**Homo sapiens Seipin (BSCL2)**

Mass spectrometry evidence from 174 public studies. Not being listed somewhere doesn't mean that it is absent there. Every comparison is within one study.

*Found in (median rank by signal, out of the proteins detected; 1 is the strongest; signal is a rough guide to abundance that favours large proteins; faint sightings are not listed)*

- iPSC-derived dopaminergic neurons — no. 650 of 8800 (1 study)
- temporal cortex — no. 770 of 4800 (2 studies, 690 to 840)
- substantia nigra — no. 840 of 5000 (2 studies, 560 to 1100)
- brainstem — no. 760 of 4000 (1 study)
- dentate gyrus — no. 940 of 4900 (1 study)
- entorhinal cortex — no. 960 of 4800 (1 study)
- olfactory bulb — no. 890 of 3300 (1 study)
- iPSC-derived neurons — no. 1300 of 6800 (4 studies, 780 to 1600)
- iPSC-derived midbrain progenitor cells — no. 1400 of 6700 (1 study)
- iPSC-derived midbrain dopaminergic neurons — no. 1500 of 6800 (2 studies, 1400 to 1600)
- hippocampal graft (Homo sapiens with Mus musculus) — no. 1600 of 7600 (1 study)
- oocytes — no. 800 of 1900 (1 study)
- jejunal enteroids — no. 1600 of 6700 (1 study)
- cerebral cortex — no. 1500 of 5500 (5 studies, 1300 to 3000)
- BE(2)-C cells — no. 1700 of 7400 (1 study)
- NCI-H660 cells — no. 2000 of 9500 (1 study)
- induced neurons — no. 1700 of 6400 (5 studies, 680 to 3800)
- meninges — no. 1100 of 2400 (1 study)
- glioblastoma primary cells — no. 1200 of 3200 (1 study)
- brain organoids (Homo sapiens with Oropouche virus) — no. 1600 of 5200 (1 study)
- cerebellum — no. 1500 of 3700 (4 studies, 990 to 2200)
- LGG275 astrocytoma cells — no. 1800 of 5300 (1 study)
- thoracic aorta — no. 2000 of 6800 (1 study)
- premotor cortex — no. 1500 of 3700 (1 study)
- cortical organoids — no. 1800 of 4900 (4 studies, 1200 to 2100)
- brain — no. 1900 of 4900 (4 studies, 540 to 4300)
- hippocampus — no. 1900 of 4700 (2 studies)
- sperm — no. 2000 of 5000 (4 studies, 1500 to 2500)
- paraganglioma — no. 1700 of 3500 (1 study)
- CaOV3 cells — no. 2100 of 5000 (1 study)
- induced pluripotent stem cells — no. 2600 of 7800 (6 studies, 1600 to 6700)
- CA1 region of hippocampus — no. 2200 of 5300 (1 study)
- Merkel cell carcinoma xenograft tumor (Homo sapiens with Mus musculus) — no. 3200 of 11000 (1 study)
- SK-N-BE(2) cells — no. 2700 of 7600 (1 study)
- iPSC-derived cortical neurons — no. 2300 of 5500 (2 studies, 1900 to 2700)
- iPSC-derived cardiomyocytes — no. 3300 of 11000 (1 study)
- cerebral organoids — no. 2600 of 6500 (6 studies, 1700 to 5300)
- frontal cortex — no. 2400 of 5500 (2 studies, 760 to 4000)
- germinal vesicle oocytes — no. 2600 of 6000 (1 study)
- blood — no. 1900 of 3400 (1 study)
- neural stem cells — no. 3000 of 8400 (2 studies, 1800 to 4300)
- TT cells — no. 3000 of 8100 (1 study)
- MEG-01 cells — no. 2900 of 7400 (1 study)
- prefrontal cortex — no. 3200 of 8500 (1 study)
- telencephalic organoids — no. 2700 of 5900 (1 study)
- temporal lobe — no. 2200 of 3800 (1 study)
- HT-29 cells — no. 3400 of 9100 (3 studies, 1300 to 6300)
- occipital cortex — no. 2300 of 3800 (1 study)
- prostate cancer organoids — no. 3100 of 7100 (1 study)
- SH-SY5Y cells — no. 3400 of 8400 (3 studies, 3200 to 6600)
- SUM159PT cells — no. 2800 of 5500 (1 study)
- kidney — no. 3100 of 6400 (1 study)
- LNCaP AI cells — no. 3200 of 6700 (1 study)
- bile duct — no. 2700 of 4600 (1 study)
- OV231 cells — no. 3300 of 7200 (1 study)
- perirhinal cortex — no. 2800 of 4900 (1 study)
- glioblastoma — no. 3700 of 8300 (2 studies, 2000 to 5300)
- white matter — no. 3400 of 6900 (1 study)
- OVSAHO cells — no. 2900 of 5000 (1 study)
- iPSC-derived astrocytes — no. 3400 of 6900 (3 studies, 2100 to 4600)
- U-87 MG cells — no. 3100 of 5400 (2 studies, 1600 to 4600)
- LNCaP cells — no. 3700 of 7700 (2 studies, 3600 to 3700)
- MCF-7 cells — no. 3700 of 7500 (6 studies, 2400 to 4900)
- colon organoids — no. 3700 of 7500 (1 study)
- IMR-90 cells — no. 4000 of 8500 (1 study)
- 2-cell embryo — no. 3400 of 6100 (1 study)
- T47D cells — no. 3400 of 5900 (1 study)
- neurons — no. 3300 of 5800 (1 study)
- KURAMOCHI cells — no. 3200 of 5100 (1 study)
- medulloblastoma — no. 4100 of 8200 (1 study)
- pancreatic islets — no. 3800 of 6900 (1 study)
- medulloblastoma tumor — no. 4100 of 8300 (1 study)
- transplanted colon organoids — no. 3700 of 6700 (1 study)
- PC-3 cells — no. 4100 of 7900 (2 studies, 4000 to 4200)
- kidney endothelial cells — no. 4300 of 8500 (1 study)
- NB1 cells — no. 4300 of 8300 (2 studies, 3900 to 4700)
- A549 cells — no. 4100 of 7500 (5 studies, 3700 to 4900)
- melanoma cells — no. 4100 of 7400 (1 study)
- lung — no. 4500 of 8800 (3 studies, 4000 to 7000)
- LX-2 cells — no. 4200 of 7300 (2 studies, 4100 to 4300)
- double-positive cells — no. 3700 of 5800 (1 study)
- hepatocytes — no. 3600 of 5100 (1 study)
- cultured cancer cells — no. 4600 of 8300 (1 study)
- iPSC-derived neural cells — no. 4600 of 8300 (1 study)
- K562 cells — no. 4500 of 7700 (3 studies, 4000 to 4900)
- HMy2.C1R cells — no. 4500 of 7700 (1 study)
- neural progenitor cells — no. 4200 of 6500 (2 studies, 3400 to 5000)
- iPSC-derived astrocytes (Homo sapiens with JC polyomavirus) — no. 4600 of 7600 (1 study)
- blood outgrowth endothelial cells — no. 4800 of 8300 (1 study)
- intestinal organoid monolayers (Homo sapiens with microbial community) — no. 4200 of 6300 (1 study)
- A375 cells — no. 4800 of 8000 (3 studies, 2900 to 4900)
- MDA-MB-468 cells — no. 5600 of 11000 (1 study)
- exocrine pancreas — no. 4400 of 6700 (1 study)
- glioma stem cells — no. 5000 of 8500 (2 studies, 4500 to 5500)
- embryonic stem cells — no. 5000 of 8300 (2 studies, 4600 to 5300)
- OVCAR-3 cells — no. 4700 of 7300 (1 study)
- CD4+ T cells — no. 4800 of 7700 (1 study)
- lung endothelial cells — no. 5200 of 8500 (1 study)
- MFM223 and MDA-MB-231 cells — no. 4700 of 6900 (1 study)
- SW480 cells — no. 5200 of 8500 (3 studies, 4000 to 5300)
- MDA-MB-231 cells — no. 5200 of 8300 (2 studies, 5000 to 5300)
- brain endothelial cells — no. 5200 of 8500 (1 study)
- OV81.2 cells — no. 5000 of 7200 (1 study)
- HUVEC — no. 5400 of 8500 (1 study)
- HEK293 cells — no. 5400 of 8200 (3 studies, 4900 to 6000)
- cardiac endothelial cells — no. 5500 of 8400 (1 study)
- HaCaT cells — no. 5700 of 9000 (2 studies, 5200 to 6100)
- MV4-11 cells — no. 5200 of 7400 (1 study)
- prostate cancer cells — no. 6000 of 9600 (1 study)
- liver endothelial cells — no. 5600 of 8400 (1 study)
- aortic endothelial cells — no. 5700 of 8600 (1 study)
- MIA PaCa-2 cells — no. 5700 of 8600 (1 study)
- LS180 cells — no. 6500 of 11000 (1 study)
- A549 cells (Homo sapiens with Influenza A virus) — no. 5800 of 8600 (1 study)
- PANC-1 cells — no. 5900 of 8500 (2 studies, 5700 to 6000)
- embryoid bodies — no. 6300 of 9500 (1 study)
- ovarian tumor — no. 6200 of 8900 (1 study)
- D283 Med cells — no. 6500 of 9600 (1 study)

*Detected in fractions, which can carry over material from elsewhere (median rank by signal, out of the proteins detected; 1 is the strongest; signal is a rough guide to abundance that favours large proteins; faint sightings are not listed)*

- caudate nucleus, extracellular vesicles — no. 200 of 840 (1 study)
- hippocampus, extracellular vesicles — no. 220 of 870 (1 study)
- angular gyrus, sarkosyl-insoluble fraction — no. 730 of 7500 (1 study)
- A549 cells, late endosomes (Homo sapiens with Influenza A virus) — no. 1400 of 7200 (1 study)
- brain white matter, myelin — no. 1100 of 4600 (1 study)
- A549 cells, early endosomes (Homo sapiens with Influenza A virus) — no. 2100 of 7400 (1 study)

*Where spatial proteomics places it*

- endoplasmic reticulum — A549 cells

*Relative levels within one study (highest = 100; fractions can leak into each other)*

- SK-MEL-3 cells 100, SH-4 cells 37, RPMI-7951 cells 32, A375 cells 31, down to G-361 cells 21
- MOLT-14 cells 100, BE-13 cells 53, COG-LL-394h cells 45, REH cells 43, down to NALM-6 cells 5
- TT cells 100, COR-L24 cells 11, KYSE-270 cells 2
- CaOV3 cells 100, OVSAHO cells 56, KURAMOCHI cells 47, SK-OV-3 cells 39, down to IGROV1 cells 23
- fractions of MDA-MB-231 cells: motile vesicles 100, large extracellular vesicles 45, blebbisomes 40

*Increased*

- human bone marrow-derived mesenchymal stromal cells expanded in culture; adipogenic differentiation (14 days) vs undifferentiated: 6.2-fold (n=5)
- human cerebral organoids derived from stem cells; day 25 vs day 0 of differentiation: 1.3-fold (n=4)
- human cerebral organoids derived from stem cells; day 70 vs day 0 of differentiation: 1.6-fold (n=4)
- human cerebral organoids derived from stem cells; day 120 vs day 0 of differentiation: 1.8-fold (n=4)
- 10-week cortical organoids differentiated from human induced pluripotent stem cells vs human induced pluripotent stem cells (UCLiOO017-A-1 line); cortical organoids (IDMA medium) vs undifferentiated iPSCs: 34-fold (n=3)
- 10-week cortical organoids differentiated from human induced pluripotent stem cells vs human induced pluripotent stem cells (UCLiOO017-A-1 line); cortical organoids (BrainPhys medium) vs undifferentiated iPSCs: 22-fold (n=3)
- cultured human cells; covalent PIN1 inhibitor CL41 vs DMSO: 1.7-fold (n=2)
- cultured human cells; covalent PIN1 inhibitor CL71 vs DMSO: 1.4-fold (n=2)
- cultured human cells; covalent PIN1 inhibitor CL74 vs DMSO: 1.3-fold (n=2)
- human neural stem cells differentiated in culture for 14 days vs human neural stem cells in culture; 14 days of differentiation (PBS) vs undifferentiated: 1.8-fold (n=3)
- adipocytes differentiated in culture from stromal vascular fraction cells of human subcutaneous adipose tissue; rosiglitazone vs solvent control: 2.3-fold (n=7)
- human HMC3 microglial cells; narciclasine (24 h) vs DMSO: 2.5-fold (n=3)
- human HMC3 microglial cells; Torin2 (24 h) vs DMSO: 6.1-fold (n=3)
- proliferative early-passage human IMR90 lung fibroblasts; Inflachromene (5 days) vs untreated: 1.8-fold (n=3)
- H9 human embryonic stem cells differentiating into induced neurons by NGN2 induction; day 8 vs day 0 of neuronal differentiation: 1.3-fold (n=2)
- H9 human embryonic stem cells differentiating into induced neurons by NGN2 induction; day 10 vs day 0 of neuronal differentiation: 1.7-fold (n=2)
- H9 human embryonic stem cells differentiating into induced neurons by NGN2 induction; day 12 vs day 0 of neuronal differentiation: 2.1-fold (n=2)
- day-12 induced neurons derived from human H9 embryonic stem cells; FAM134A/B/C triple knockout vs wild type: 1.5-fold (n=3); this study has 2 more such comparisons
- human iPSC-derived NGN2-induced glial-free excitatory neurons (igNeurons) differentiated from iPSCs; 9 days of differentiation vs undifferentiated iPSCs: 7.2-fold (n=3)
- human iPSC-derived NGN2-induced glial-free excitatory neurons (igNeurons) differentiated from iPSCs; day 40 neurons vs undifferentiated iPSCs: 7.2-fold (n=3)
- human H9 embryonic stem cell-derived induced neurons at day 20 of differentiation; ATG12 knockout vs wild type: 1.8-fold (n=4)
- human H9 embryonic stem cell-derived induced neurons at day 20 of differentiation; penta ER-phagy receptor knockout vs wild type: 1.6-fold (n=4)
- human iPSC-derived cells carrying doxycycline-inducible NGN2, cultured feeder-free; day 7 of neuronal induction vs undifferentiated iPSCs: 5.6-fold (n=3)
- human iPSC-derived cells carrying doxycycline-inducible NGN2, cultured feeder-free; day 14 of neuronal induction vs undifferentiated iPSCs: 6.5-fold (n=3)
- human induced pluripotent stem cells 201B7 vs human dermal fibroblasts HDF1388 in culture; iPSC 201B7 vs parental dermal fibroblasts: quantified only in iPSC (n=3)
- human LNCaP cells; compound T (48 h) vs DMSO: 1.8-fold (n=3)
- human LUHMES cells differentiated towards neurons in culture; day 15 of differentiation vs day 0, wild type: 7.6-fold (n=3)
- human MDA-MB-231 breast cancer cells; WEHI-092 (6 h) vs DMSO: 2-fold (n=5)
- human PaTu-8988T pancreatic cancer cells; 5 uM brequinar (24 h) vs DMSO: 1.5-fold (n=3)
- in vitro differentiated human SGBS adipocytes; rosiglitazone vs DMSO (4 days): 2.2-fold (n=4)
- in vitro differentiated human SGBS adipocytes; 10 µM TBBPS vs DMSO (4 days): 2.5-fold (n=4)
- in vitro differentiated human SGBS adipocytes; 10 µM TCBPS vs DMSO (4 days): 1.7-fold (n=4)
- in vitro differentiated human SGBS adipocytes; rosiglitazone vs DMSO (8 days): 3.4-fold (n=3); this study has 3 more such comparisons
- human SH-SY5Y neuroblastoma cells; differentiation for 10 days vs undifferentiated, wild type: 1.8-fold (n=3)
- human WERI-RB1 retinoblastoma cells; etoposide-resistant WERI-ETOR vs parental WERI-RB1: 1.6-fold (n=5)

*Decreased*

- primary B cells isolated from human peripheral blood and cultured; EBV infection (2 days) vs uninfected: 1.5-fold (n=3)
- primary B cells isolated from human peripheral blood and cultured; EBV infection (4 days) vs uninfected: 2-fold (n=3)
- human HT-29 colorectal adenocarcinoma cells; 25 µM mitragynine (24 h) vs DMSO vehicle: 1.8-fold (n=5)
- human induced pluripotent stem cells differentiated into keratinocytes in culture; passage 0 vs day 17 of differentiation: quantified only in Day 17 (n=5)
- human jejunal enteroids derived from adult stem cells; basal-out suspension culture vs Matrigel culture, both in differentiation medium for 6 days: 3.7-fold (n=4)
- human jejunal enteroids derived from adult stem cells; apical-out suspension culture vs Matrigel culture, both in differentiation medium for 6 days: 4.1-fold (n=4)
- human MCF7 breast cancer cells; tamoxifen-resistant (TAMR) vs parental, both serum-starved and unstimulated: 1.8-fold (n=3)
- human UM-Chor1 chordoma cells expressing Cas9; TBXT-inhibiting DARPin D4 vs control DARPin E3_5, both with non-targeting sgRNA: 2.4-fold (n=3)
- human UM-Chor1 chordoma cells expressing Cas9; TBXT-inhibiting DARPin D4 vs control DARPin E3_5, both with IGFBP3 knockout: 1.7-fold (n=3)

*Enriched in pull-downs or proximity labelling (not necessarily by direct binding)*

- native mononucleosome chromatin immunoprecipitates from human HEK293T cells; VPS72 antibody IP vs GFP antibody IP: quantified only in VPS72 IP (n=2)
- anti-ITM2B immunoprecipitates from post-mortem human retina; mouse anti-ITM2B pull-down vs mouse IgG control: 8-fold (n=3, technical repeats)

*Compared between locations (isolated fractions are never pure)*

- Homo sapiens A549 cells; late vs early endosomes, infected without amphotericin B: 1.8-fold higher (n=3)
- extracellular vesicles isolated by density gradient from postmortem brain tissue of individuals with Alzheimer's disease; density fraction 4 (endo-lysosomal-enriched EVs) vs fraction 1 (plasma membrane-enriched EVs): 2.9-fold higher (n=8)
- extracellular vesicles isolated by density gradient from postmortem brain tissue of individuals with Alzheimer's disease; density fraction 7 (mitochondria-enriched EVs) vs fraction 4 (endo-lysosomal-enriched EVs): 2.3-fold higher (n=8)
- extracellular vesicles isolated by density gradient from postmortem brain tissue of individuals with Alzheimer's disease; density fraction 8 vs fraction 1: 10-fold higher (n=5)
- Homo sapiens CD4+ T cells; membrane/organelle fraction vs cytosol, resting cells: 6-fold higher (n=3)
- cortical brain tissue of healthy adult humans; isolated cerebral vessels vs bulk cortical tissue: 2.7-fold lower (n=4)
- laser-microdissected epithelial cells from human fallopian tube lesions and high-grade serous carcinoma; FOXJ1-positive vs FOXJ1-negative epithelium: 1.9-fold higher (n=25)
- Homo sapiens; hiPS cells vs HEK293 cells, both carrying inducible KRAB-dCas9: 15-fold higher (n=3)
- Homo sapiens; KURAMOCHI vs CAOV3 cells: 2.1-fold lower (n=6)
- sorted cells of the IDH1-mutant astrocytoma-derived line LGG275 after growth factor withdrawal; CD44-negative GLAST-negative oligodendrocyte-like cells vs CD44-positive GLAST-positive astrocyte-like cells: 1.9-fold lower (n=3)
- Homo sapiens; hSYN1::dTomato+ neurons vs SOX2::EGFP+ progenitors at day 90: 1.6-fold higher (n=3)
- Homo sapiens; hSYN1::dTomato+ neurons vs SOX2::EGFP+ progenitors at day 120: 1.6-fold higher (n=3)